**threonine synthase (LOC100283397) in Zea mays**

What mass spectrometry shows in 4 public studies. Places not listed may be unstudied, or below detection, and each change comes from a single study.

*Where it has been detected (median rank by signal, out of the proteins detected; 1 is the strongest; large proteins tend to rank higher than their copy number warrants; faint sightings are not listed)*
• leaf — no. 950 of 1500 (3 studies, 650 to 1100)
• root — no. 1300 of 2200 (1 study)

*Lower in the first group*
• leaves of popcorn inbred line L80 (low nitrogen use efficiency) at V6 stage; low nitrogen (10% N) vs high nitrogen (100% N): 1.6x (n=3)
• leaves of popcorn maize seedlings of the osmotic-sensitive inbred line 1877-3; PEG osmotic stress vs control in sensitive line: 1.6x (n=3)